RRP36 (rRNA biogenesis protein RRP36) in Saccharomyces cerevisiae

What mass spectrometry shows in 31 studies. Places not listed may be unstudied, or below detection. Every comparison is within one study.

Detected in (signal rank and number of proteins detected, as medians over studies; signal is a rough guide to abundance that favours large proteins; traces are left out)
• cultured cells; rank 2200 of 3900 (24 studies, middle half 1600 to 2300)

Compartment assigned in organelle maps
• nucleus; yeast cells

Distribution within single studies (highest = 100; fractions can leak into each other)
• fractions of cultured cells: ER membranes, Rtn1 immunoisolation 100, crude membranes 47, whole 26, carbonate-washed membranes 16
• fractions of cultured cells: 78,000 g pellet 100, 24,000 g pellet 54, 1,000 g pellet 35, 12,000 g pellet 35, down to 3,000 g pellet 20

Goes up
• Saccharomyces cerevisiae cells | 30 min recovery vs YPE growth, wild type | 1.7-fold (n=3)
• Saccharomyces cerevisiae cells | 2 h recovery vs YPE growth, wild type | 2.1-fold (n=3)

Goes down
• wild-type Saccharomyces cerevisiae cells grown in SCD medium | tunicamycin (4 h) vs untreated | quantified only in WT untreated (n=4)
• Saccharomyces cerevisiae chemostat cultures at dilution rate 0.2 per hour | nitrogen limitation (C/N 30) vs carbon limitation | 1.4-fold (n=2)
• Saccharomyces cerevisiae chemostat cultures at dilution rate 0.2 per hour | nitrogen limitation (C/N 50) vs carbon limitation | 1.6-fold (n=2)
• Saccharomyces cerevisiae cells | 42 °C for 60 min vs 25 °C, Hsf1-depleted Msn2/4-deleted cells | 3.1-fold (n=3)
• Saccharomyces cerevisiae BY4741 yeast cells | spe1 deletion vs wild type, both under 6 h nitrogen starvation | quantified only in wild type (n=4)
• whole-cell homogenate of Saccharomyces cerevisiae (strain SSY122) cells grown in SCD medium | 2 ug/ml tunicamycin (3 h) vs untreated | 3.4-fold (n=3)

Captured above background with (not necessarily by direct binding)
• anti-GFP pull-downs from Saccharomyces cerevisiae cells expressing GFP or GFP-Sgt1 | GFP-Sgt1 pull-down vs GFP alone, after heat shock at 42 °C for 30 min | 2.1-fold (n=4)
• TAP pull-downs from Saccharomyces cerevisiae BY4741 cells grown in YPD | Prp43-TAP pull-down vs untagged control pull-down | 5.5-fold (n=4)

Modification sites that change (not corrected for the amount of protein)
• S14 phosphorylation (Q12481): Saccharomyces cerevisiae cells grown in synthetic dextrose complete medium | rapamycin for 1 h vs untreated, in npr1 deletion cells | 1.5-fold lower (n=3)
• S14 phosphorylation (Q12481): Saccharomyces cerevisiae BY4741 cells | starvation vs exponential growth | 4.1-fold lower (n=2)
• S41 phosphorylation (Q12481): Saccharomyces cerevisiae BY4741 cells | starvation vs exponential growth | 6.2-fold lower (n=2)
• S41 and/or S42 phosphorylation (Q12481): Saccharomyces cerevisiae cells grown in SD medium | heat shock vs exponential growth, both untreated | quantified only in heat shock untreated (n=3)
• S42 phosphorylation (Q12481): Saccharomyces cerevisiae cells grown in synthetic dextrose complete medium | rapamycin for 1 h vs untreated, in npr1 deletion cells | 5.5-fold lower (n=3)
• S42 phosphorylation (Q12481): Saccharomyces cerevisiae wild-type cells grown in synthetic dextrose complete medium | nitrogen starvation vs exponential growth, wild type | 2.5-fold lower (n=6)
• S42 phosphorylation (Q12481): Saccharomyces cerevisiae BY4741 cells | starvation vs exponential growth | 5.3-fold lower (n=2)
• S50 phosphorylation (Q12481): Saccharomyces cerevisiae cells grown in synthetic dextrose complete medium | rapamycin for 1 h vs untreated, in npr1 deletion cells | 1.9-fold lower (n=3)
• S50 phosphorylation (Q12481): Saccharomyces cerevisiae wild-type cells grown in synthetic dextrose complete medium | nitrogen starvation vs exponential growth, wild type | 2.4-fold lower (n=6)
• S53 phosphorylation (Q12481): Saccharomyces cerevisiae wild-type cells grown in synthetic dextrose complete medium | nitrogen starvation vs exponential growth, wild type | 2.6-fold lower (n=6)